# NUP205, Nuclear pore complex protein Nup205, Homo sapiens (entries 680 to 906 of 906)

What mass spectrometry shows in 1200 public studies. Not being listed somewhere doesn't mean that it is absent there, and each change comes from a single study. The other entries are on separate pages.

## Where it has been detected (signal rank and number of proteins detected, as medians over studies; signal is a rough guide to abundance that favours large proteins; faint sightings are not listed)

  blastocyst	#2600 of 5800 (1 study)
  SeAx cells	#2000 of 3500 (1 study)
  HGEK-16 gingival keratinocytes (Homo sapiens with Aggregatibacter aphrophilus with Aggregatibacter actinomycetemcomitans)	#2000 of 3300 (1 study)
  adipocytes	#2100 of 3700 (2 studies, 1700 to 2500)
  coronary artery smooth muscle cells	#2200 of 4000 (1 study)
  stem cell-derived islets	#2400 of 4700 (1 study)
  diffuse intrinsic pontine glioma cells	#1800 of 2600 (1 study)
  thyroid gland	#2300 of 4100 (2 studies, 2200 to 2300)
  HMEC-1 cells	#2000 of 3300 (1 study)
  monocyte-derived macrophages	#2700 of 5800 (5 studies, 2000 to 3400)
  143B cells	#2400 of 4500 (1 study)
  cerebellum	#2200 of 3700 (4 studies, 1200 to 2500)
  liver	#2500 of 4900 (13 studies, middle half 1600 to 3000)
  bronchoalveolar lavage fluid	#2400 of 4600 (1 study)
  AMO-1 cells	#2600 of 5300 (1 study)
  IMR-32 cells	#2000 of 3200 (1 study)
  glioblastoma primary cells	#2000 of 3200 (1 study)
  microglia	#3100 of 7200 (1 study)
  brain organoids (Homo sapiens with Oropouche virus)	#2700 of 5200 (1 study)
  blood	#2200 of 3400 (1 study)
  left ventricle	#3000 of 6700 (2 studies, 2100 to 4000)
  VL-17A cells	#2900 of 6100 (1 study)
  ileum	#2200 of 3500 (1 study)
  substantia nigra	#2700 of 5200 (1 study)
  2-cell embryo	#3000 of 6100 (1 study)
  entorhinal cortex	#2700 of 4800 (1 study)
  jejunal enterocytes	#3000 of 6200 (1 study)
  thoracic aorta	#3200 of 6800 (1 study)
  myoblasts (Homo sapiens with Zika virus)	#2200 of 3300 (1 study)
  iPSC-derived midbrain dopaminergic neurons	#3200 of 6800 (2 studies, 2700 to 3800)
  temporal cortex	#2800 of 4800 (2 studies, 2600 to 2900)
  low-grade serous ovarian carcinoma cell lines	#3000 of 5500 (1 study)
  metastatic pancreatic ductal adenocarcinoma tumor	#3400 of 7000 (1 study)
  germinal vesicle oocytes	#3200 of 6000 (1 study)
  myocardium	#3200 of 6000 (1 study)
  carotid atherosclerotic plaque	#2800 of 4400 (1 study)
  skin organoid epidermis	#3500 of 7100 (1 study)
  cultured adipocytes	#3200 of 6000 (1 study)
  jejunal mucosa	#3500 of 6400 (1 study)
  luminal progenitor cells	#3500 of 5800 (1 study)
  interventricular septum	#3500 of 5400 (1 study)
  hippocampal graft (Homo sapiens with Mus musculus)	#4200 of 7600 (1 study)

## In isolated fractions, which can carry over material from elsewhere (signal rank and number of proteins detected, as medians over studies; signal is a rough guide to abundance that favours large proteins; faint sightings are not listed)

  SHEP21N cells, membranes	#38 of 3200 (1 study)
  A549 cells, nucleus	#30 of 1500 (1 study)
  PC-3 cells, membranes	#73 of 4600 (1 study)
  RPE1 cells, chromatin	#76 of 4600 (1 study)
  PNT2 cells, membranes	#88 of 3000 (1 study)
  Huh7 cells, nucleus	#120 of 4200 (1 study)
  HEK293 cells, chromatin	#150 of 4500 (1 study)
  K562 cells, NP-40-soluble fraction	#200 of 5400 (1 study)
  fibroblasts, nucleus (Homo sapiens with Murine respirovirus)	#230 of 6600 (1 study)
  fibroblasts, nucleus	#230 of 6600 (1 study)
  KBM-7 cells, chromatin	#160 of 3200 (1 study)
  HCT116 cells, nucleus	#170 of 3100 (4 studies, 56 to 770)
  HEK293T cells, FUS droplets	#150 of 2400 (1 study)
  Caco-2 cells, membranes	#170 of 2600 (1 study)
  HEK293 cells, polysome fractions 9-10	#180 of 2900 (1 study)
  keratinocytes, integrin adhesion complexes	#160 of 1500 (1 study)
  HEK293 cells, Sarkosyl-soluble fraction	#250 of 3300 (1 study)
  SK-BR-3 cells, membranes	#230 of 2500 (1 study)
  ARH-77 cells, cell surface	#240 of 2500 (1 study)
  naive pluripotent stem cells, chromatin	#360 of 5600 (1 study)
  pancreatic cancer cell lines, nucleus	#270 of 2800 (1 study)
  HEK293T cells, REEP5-positive ER membrane vesicles	#320 of 3700 (1 study)
  MDA-MB-231 cells, cell surface	#120 of 450 (1 study)
  foreskin fibroblasts, nucleus	#390 of 4500 (1 study)
  RS4;11 cells, cell surface	#300 of 2600 (1 study)
  engineered vascular tissue, ECM-enriched extract (guanidine)	#520 of 7800 (1 study)
  Huh7 cells, cytoplasm	#440 of 5700 (1 study)
  HEK293 cells, nucleoplasm	#360 of 3400 (1 study)
  AMO-1 cells, cell surface	#310 of 2600 (1 study)
  U2OS cells, microtubule-enriched residue	#330 of 2800 (1 study)
  BEL-1 cells, cell surface	#300 of 2300 (1 study)
  RPMI 8226 cells, cell surface	#340 of 2900 (2 studies, 300 to 380)
  HEK293F cells, nucleus	#470 of 5100 (1 study)
  L363 cells, cell surface	#360 of 3000 (1 study)
  HEK293T cells, microsomes	#550 of 6400 (1 study)
  fetal cortex cerebroids, insoluble extracellular matrix fraction	#360 of 2500 (1 study)
  iPSC-derived cortical neurons, insoluble fraction	#420 of 3200 (1 study)
  MCF-7 cells, extracellular vesicles	#340 of 2100 (1 study)
  KOPN-8 cells, cell surface	#360 of 2100 (1 study)
  EBV B lymphoblastoid cells, cell surface	#410 of 2700 (1 study)
  REH cells, cell surface	#400 of 2300 (1 study)
  SEM cells, cell surface	#430 of 2400 (1 study)
  U2OS cells, nucleus	#450 of 2300 (2 studies, 36 to 860)
  HEK293 cells, polysome fractions 11-20	#450 of 2300 (1 study)
  H1299 cells, nuclear inclusions	#550 of 3300 (1 study)
  kidney organoids, cellular fraction	#620 of 4100 (1 study)
  iPSC-derived cardiac fibroblast matrix, decellularized extracellular matrix	#760 of 5700 (1 study)
  N/TERT keratinocytes, cell surface	#550 of 2800 (1 study)
  BV-173 cells, cell surface	#520 of 2500 (1 study)
  HEK293T cells, gel filtration complex fractions	#410 of 1500 (1 study)
  TOM-1 cells, cell surface	#520 of 2300 (1 study)
  metastatic melanoma tissue, extracellular vesicles	#850 of 6000 (1 study)
  Ewing sarcoma xenograft tumors, plasma membrane (Homo sapiens with Mus musculus)	#480 of 1800 (1 study)
  glioblastoma cells, mitochondria-associated membranes	#970 of 7500 (1 study)
  HEK293 cells, mitochondria	#820 of 5200 (4 studies, 770 to 2000)
  U2OS cells, chromatin	#750 of 4400 (2 studies, 120 to 1400)
  SUP-B15 cells, cell surface	#600 of 2300 (1 study)
  fibroblasts, organelles	#1100 of 6700 (1 study)
  MOLM-13 cells, mitochondria	#610 of 2100 (1 study)
  K562 cells, lysosomal insoluble fraction	#850 of 3600 (1 study)
  virions (Zaire ebolavirus with Homo sapiens)	#830 of 3300 (1 study)
  kidney organoids, extracellular matrix	#870 of 3500 (1 study)
  IMR-5 cells, plasma membrane	#1000 of 4500 (1 study)
  LNCaP cells, extracellular vesicles	#930 of 3800 (1 study)
  MDA-MB-231 cells, nucleus	#1000 of 4600 (1 study)
  fibroblasts, organelles (Homo sapiens with Murine respirovirus)	#1300 of 6700 (1 study)
  fibroblasts, cytosol	#1200 of 6100 (1 study)
  SU-DHL-5 cells, chromatin	#910 of 3400 (1 study)
  HEK293T cells, lysosomes	#820 of 2700 (1 study)
  fibroblasts, cytosol (Homo sapiens with Murine respirovirus)	#1200 of 5900 (1 study)
  engineered vascular tissue, soluble extract	#1500 of 8100 (1 study)
  LAPC-4 cells, extracellular vesicles	#1200 of 5600 (1 study)
  K562 cells, lysosomes	#1000 of 3700 (1 study)
  HEK293 cells, cytosol	#1000 of 3500 (1 study)
  rhabdomyosarcoma cells, membranes	#1200 of 4500 (1 study)
  cerebral cortex, microvessels	#1500 of 6100 (1 study)
  BLaER1 cells, chromatin	#1400 of 4800 (1 study)
  IMR-90 cells, insoluble fraction	#1800 of 7300 (1 study)

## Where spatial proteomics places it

  nucleus	NCI-H1975 cells, NCI-H727 cells, U2OS cells, SGBS preadipocytes, THP-1 cells, HCT116 cells
  nucleus, including nucleolus	HCC827 cells, MCF7 cells, NCI-H322 cells, U251 cells

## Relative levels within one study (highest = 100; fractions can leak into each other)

  RS4;11 cells cell surface 100, BEL-1 cells cell surface 85, REH cells cell surface 74, KOPN-8 cells cell surface 72, down to SUP-B15 cells cell surface 37
  HL-60 cells 100, NB4 cells 61, ML-2 cells 54, THP-1 cells 53, down to KG-1a cells 30
  embryonic stem cells 100, 2102Ep cells 60, foreskin fibroblasts 14
  induced pluripotent stem cells 100, iPSC-derived endothelial cells 30, HUVEC 23
  HEK293T cells 100, HCT116 cells 71, RPE1 cells 65, U2OS cells 57
  Panc 10.05 cells 100, MIA PaCa-2 cells 82, HPAC cells 74, PANC-1 cells 55, down to AsPC-1 cells 53
  IGROV1 cells 100, ES-2 cells 93, KURAMOCHI cells 93, OVSAHO cells 87, down to SK-OV-3 cells 47
  fractions of neural stem cells: nucleus 100, whole 61, cytosol 45
  fractions of HEK293T cells: REEP5-positive ER membrane vesicles 100, microsomes 45, whole 44

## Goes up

  colorectal adenocarcinoma tissue of colorectal cancer patients vs colonic mucosa of colorectal cancer patients | colorectal adenocarcinoma vs matched benign colonic mucosa | 2.5x (n=15)
  AIFM1 complex size-exclusion fractions (100-200 kDa) of lysates from human HEK293T cells | AIFM1 knockout vs wild type | 1.7x (n=4)
  human HEK293T cells | cysteine-free medium vs complete medium (24 h) | 1.6x (n=4)
  human HEK293T cells | MG132 vs DMSO in cysteine-free medium | 3.7x (n=4)
  human HEK293T cells | MLN4924 vs DMSO in cysteine-free medium | 2.3x (n=4)
  human induced pluripotent stem cells 201B7 vs human dermal fibroblasts HDF1388 in culture | iPSC 201B7 vs parental dermal fibroblasts | 2.6x (n=3)
  human iPSC-derived cardiomyocytes | day 60 vs day 5 of maturation, wild type | 3.4x (n=3)
  human iPSC-derived cardiomyocytes | day 60 vs day 5 of maturation, cTnC D65A mutant | 3.9x (n=3)
  liver tissue from patients with hepatocellular carcinoma | hepatocellular carcinoma tumor vs adjacent non-tumor tissue | 2.7x (n=124)
  formalin-fixed paraffin-embedded liver tissue from patients with hepatocellular carcinoma | lymphocyte-rich hepatocellular carcinoma vs adjacent normal tissue | 2.5x (n=13)
  human MDA-MB-231 triple-negative breast cancer cells | radioresistant vs parental (radiosensitive) | 2.2x (n=3)

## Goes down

  human A375 melanoma cells | vemurafenib (24 h) vs untreated | 1.7x (n=3)
  chromatin fraction of human BLaER1 cells | 24 h after induction vs uninduced, both DMSO vehicle | 2.3x (n=3)
  chronically stimulated human primary CD8+ T cells expanded in culture | TWS119 (7 µmol/L) vs DMSO | 1.5x (n=3)
  human cerebral organoids derived from stem cells | day 43 vs day 0 of differentiation | 1.4x (n=4)
  human cerebral organoids derived from stem cells | day 70 vs day 0 of differentiation | 1.6x (n=4)
  human cerebral organoids derived from stem cells | day 120 vs day 0 of differentiation | 1.7x (n=4)
  primary chronic lymphocytic leukemia B cells from peripheral blood of patients, cultured ex vivo | 48 h after BCR stimulation vs before stimulation | 1.5x (n=6)
  10-week cortical organoids differentiated from human induced pluripotent stem cells vs human induced pluripotent stem cells (UCLiOO017-A-1 line) | cortical organoids (IDMA medium) vs undifferentiated iPSCs | 1.9x (n=3)
  10-week cortical organoids differentiated from human induced pluripotent stem cells vs human induced pluripotent stem cells (UCLiOO017-A-1 line) | cortical organoids (BrainPhys medium) vs undifferentiated iPSCs | 1.6x (n=3)
  esophageal biopsies from humans | Barrett's esophagus vs normal esophagus | 3.4x (n=5)
  microdissected parenchymal regions of pancreas from pancreatic ductal adenocarcinoma patients | neoplastic parenchyma vs histologically healthy acinar parenchyma | 1.8x (n=9)
  human HEK-293 cells with a doxycycline-inducible GFP-TDP-43 wild type transgene | doxycycline induction of GFP-TDP-43 wild type vs uninduced | 1.6x (n=4)
  human induced pluripotent stem cells undergoing hepatogenic differentiation | day 12 of hepatogenic differentiation vs day 0 undifferentiated | 2.3x (n=4)
  human induced pluripotent stem cells undergoing hepatogenic differentiation | day 12 of HC3X differentiation vs day 0 undifferentiated | 2.1x (n=4)
  human induced pluripotent stem cells undergoing hepatogenic differentiation | day 20 of HC3X differentiation vs day 0 undifferentiated | 1.9x (n=4)
  immature hepatocytes (day 16 of differentiation) derived from human embryonic stem cells | HNF4A DNA-binding domain deletion vs wild type, at day 16 | 1.9x (n=4)
  human HT-29 colorectal adenocarcinoma cells | 25 µM mitragynine (24 h) vs DMSO vehicle | 1.6x (n=5)
  human hTERT RPE-1 retinal pigment epithelial cells | ionizing radiation-induced senescence vs proliferating cells | 2.1x (n=4)
  induced hepatocytes differentiated from human iPSCs in culture vs human induced pluripotent stem cells | induced hepatocytes vs iPSCs, both control | 1.6x (n=5)
  human hiPSC-derived Ngn2-induced neurons vs human hiPSCs | Ngn2-induced neurons (18 days) vs hiPSCs | 1.6x (n=2)
  H9 human embryonic stem cells differentiating into induced neurons by NGN2 induction | day 1 vs day 0 of neuronal differentiation | 1.5x (n=2)
  H9 human embryonic stem cells differentiating into induced neurons by NGN2 induction | day 2 vs day 0 of neuronal differentiation | 1.8x (n=2)
  H9 human embryonic stem cells differentiating into induced neurons by NGN2 induction | day 4 vs day 0 of neuronal differentiation | 2.3x (n=2)
  H9 human embryonic stem cells differentiating into induced neurons by NGN2 induction | day 6 vs day 0 of neuronal differentiation | 2.1x (n=2); this study has 3 more such comparisons
  human iPSC-derived NGN2-induced glial-free excitatory neurons (igNeurons) differentiated from iPSCs | 9 days of differentiation vs undifferentiated iPSCs | 1.6x (n=3)
  human iPSC-derived NGN2-induced glial-free excitatory neurons (igNeurons) differentiated from iPSCs | day 40 neurons vs undifferentiated iPSCs | 1.6x (n=3)
  human iPSC-derived endothelial cells vs human induced pluripotent stem cells | iPSC-derived endothelial cells (day 21) vs undifferentiated iPSCs | 2.5x (n=3)
  human KOLF2.1J iPSCs differentiated into neurons in culture | day 28 of neuronal differentiation vs undifferentiated iPSCs | 1.8x (n=5)
  human Ff-I01 iPSCs differentiated into hepatocyte-like cells in 2D culture | day 4 of differentiation vs day 0 iPSCs | 1.3x (n=2)
  human Ff-I01 iPSCs differentiated into hepatocyte-like cells in 2D culture | day 11 of differentiation vs day 0 iPSCs | 1.4x (n=3)
  human Ff-I01 iPSCs differentiated into hepatocyte-like cells in 2D culture | day 13 of differentiation vs day 0 iPSCs | 1.6x (n=3)
  human Ff-I01 iPSCs differentiated into hepatocyte-like cells in 2D culture | day 17 of differentiation vs day 0 iPSCs | 1.6x (n=2)
  human Ff-I01 iPSCs differentiated into hepatocyte-like cells in 2D culture | day 21 of differentiation vs day 0 iPSCs | 2.2x (n=3)
  lysosomes isolated by Lyso-IP from human K562 CRISPRi cells (total lysosomal extract) | MYLIP knockdown vs non-targeting control | 1.6x (n=3)
  lysosomes isolated by Lyso-IP from human K562 CRISPRi cells (total lysosomal extract) | ATP6V1E1 knockdown vs non-targeting control | 1.3x (n=3)
  human LUHMES cells differentiated towards neurons in culture | day 15 of differentiation vs day 0, wild type | 1.7x (n=3)
  human MDA-MB-231 breast cancer cells | palbociclib (7 days) vs DMSO, in serum-containing medium | 1.3x (n=2)
  human OV231 ovarian cancer cells | wheldone (1 µM, 24 h) vs DMSO | 1.6x (n=3)
  culture supernatant of human THP-1 cells | TNF plus cycloheximide (24 h) vs before treatment | 2x (n=4)

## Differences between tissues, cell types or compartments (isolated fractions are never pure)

  Homo sapiens | embryonal carcinoma cells vs foreskin fibroblasts | 4x higher (n=3)
  Homo sapiens CD4+ T cells | nucleus vs cytosol, resting cells | 8.9x higher (n=3)
  cortical brain tissue of healthy adult humans | isolated cerebral vessels vs bulk cortical tissue | 7.9x higher (n=4)
  Homo sapiens cultured cells | nucleus vs cytoplasm in mock-infected cells | 29x higher (n=4)
  Homo sapiens | cultured fibroblasts vs cultured keratinocytes | 2x lower (n=5)
  conditioned medium of human DiFi colorectal cancer cells | exomeres vs extracellular vesicle pellet, 2D culture | 3.9x lower (n=3)
  conditioned medium of human DiFi colorectal cancer cells | supermeres vs extracellular vesicle pellet, 2D culture | quantified only in EV pellet 2D (n=3)
  Homo sapiens | embryonic stem cells vs foreskin fibroblasts | 7x higher (n=3)
  laser-capture microdissected formalin-fixed lung tissue from humans | epithelium overlying fibroblastic foci vs IPF alveoli | 13x lower (n=11)
  Homo sapiens | fibroblasts vs embryonic stem cells | 1.6x lower (n=3)
  laser-capture microdissected formalin-fixed lung tissue from humans | fibroblastic foci vs IPF alveoli | 56x lower (n=12)
  Homo sapiens | fibroblasts vs iPSCs | 1.5x lower (n=3)
  Homo sapiens | foreskin fibroblasts vs H9 embryonic stem cells | 1.5x lower (n=3)
  Homo sapiens | foreskin fibroblasts vs HS980 embryonic stem cells | 1.4x lower (n=3)
  Homo sapiens foreskin fibroblasts | nuclear vs cytoplasmic fraction, mock-infected | 24x higher (n=3)
  Homo sapiens HEK293F cells | nuclear fraction vs cytoplasmic fraction | 6.6x higher (n=4)
  Homo sapiens | Huh-7 Lunet hepatoma cells vs HEK293 cells | 3.4x lower (n=4)
  Homo sapiens | HUVECs vs iPSCs | 3.8x lower (n=3)
  Homo sapiens iPSC-derived cortical neurons | neurites vs somata, wild-type ZNF804A | 2.6x lower (n=5)
  extracellular vesicles from conditioned medium of human Jurkat cells | 100,000 g pellet vs 10,000 g pellet | 3.6x lower (n=3)
  Homo sapiens | liver sinusoidal endothelial cells vs hepatocytes | 2.1x higher (n=3)
  Homo sapiens | MCF-7 vs HEK293 cells | 2x lower (n=3)
  human neural stem cells | nucleus vs whole cell input | 1.6x higher (n=4)
  human neural stem cells | nucleus vs cytosol | 2.2x higher (n=4)
  Homo sapiens | stroma vs tumor epithelium | 1.6x lower (n=15)
  Homo sapiens | PC3 vs 22RV1 cells, both vehicle controls in full medium | 3.3x higher (n=2)
  human SW480 colorectal cancer cells | small extracellular vesicles vs cell lysate | quantified only in SW480 lysate (n=3)
  human SW620 colorectal cancer cells | small membrane-bound remnants vs cell lysate | quantified only in SW620 lysate (n=3)

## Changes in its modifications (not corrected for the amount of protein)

  K1230 acetylation (Q92621): human HAP1 cells | HDAC3 knockout with catalytically inactive HDAC3 vs wild type | 1.3x higher (n=3)
  S1167 phosphorylation (Q92621): human PANC-1 pancreatic carcinoma cells | vvDD-IL2 vaccinia virus infection vs mock | 1.6x higher (n=4)
  S1939 phosphorylation (Q92621): human BL-2 Burkitt lymphoma cells | 30 min anti-IgM stimulation vs unstimulated, both with DMSO solvent | 1.4x higher (n=2)
  S1939 phosphorylation (Q92621): human HaCaT cells | 10% serum (10 min) vs untreated | 1.8x higher (n=4)
  S1939 phosphorylation (Q92621): human retinal pigment epithelial cells | USP7 inhibitor (2 h) vs untreated | 1.7x lower (n=3)
  S1939 phosphorylation (Q92621): human retinal pigment epithelial cells | USP7 inhibitor (4 h) vs untreated | 1.5x lower (n=2)
  S1939 phosphorylation (Q92621): human RPE-1 retinal pigment epithelial cells | DYRK1A(WT)-SFB overexpression vs parental | 2x lower (n=4)
  S1939 phosphorylation (Q92621): human RPE-1 retinal pigment epithelial cells | kinase-dead DYRK1A(K188R)-SFB vs wild-type DYRK1A-SFB overexpression | 1.8x higher (n=4)
  S1939 phosphorylation (Q92621): human pluripotent stem cells differentiating into cerebral organoids | 8 days vs 0 min of differentiation | 1.6x lower (n=4)
  S1942 phosphorylation (Q92621): human retinal pigment epithelial cells | USP7 inhibitor (2 h) vs untreated | 1.6x lower (n=3)
  S1942 phosphorylation (Q92621): human retinal pigment epithelial cells | USP7 inhibitor (4 h) vs untreated | 1.8x lower (n=2)
  S1942 phosphorylation (Q92621): human RPE-1 retinal pigment epithelial cells | kinase-dead DYRK1A(K188R)-SFB vs wild-type DYRK1A-SFB overexpression | 1.4x lower (n=4)
  S586 phosphorylation (Q92621): human BT-474 cells | 10% serum (10 min) vs untreated | 2.3x lower (n=4)
  T1944 phosphorylation (Q92621): human BL-2 Burkitt lymphoma cells | 30 min anti-IgM stimulation vs unstimulated, both with DMSO solvent | 1.4x higher (n=2)
  T1944 phosphorylation (Q92621): human retinal pigment epithelial cells | USP7 inhibitor (2 h) vs untreated | 2.2x lower (n=3)
  T1944 phosphorylation (Q92621): human retinal pigment epithelial cells | USP7 inhibitor (4 h) vs untreated | 2.1x lower (n=2)
  T1944 phosphorylation (Q92621): human retinal pigment epithelial cells | okadaic acid vs untreated | 1.4x higher (n=3)
  T590 phosphorylation (Q92621): human BT-474 cells | 10% serum (10 min) vs untreated | 2.4x lower (n=4)